ADAM22 (ADAM metallopeptidase domain 22), Macaca mulatta

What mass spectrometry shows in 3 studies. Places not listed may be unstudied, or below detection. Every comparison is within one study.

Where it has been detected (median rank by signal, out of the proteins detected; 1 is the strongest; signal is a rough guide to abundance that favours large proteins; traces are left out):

• cerebrospinal fluid | #300 of 750 (1 study)
• supramarginal gyrus | #990 of 6200 (1 study)
• primary visual cortex | #610 of 1200 (1 study)
• superior temporal gyrus | #1600 of 6000 (1 study)
• dorsolateral prefrontal cortex | #740 of 1100 (1 study)
• hypothalamus | #2300 of 6100 (1 study)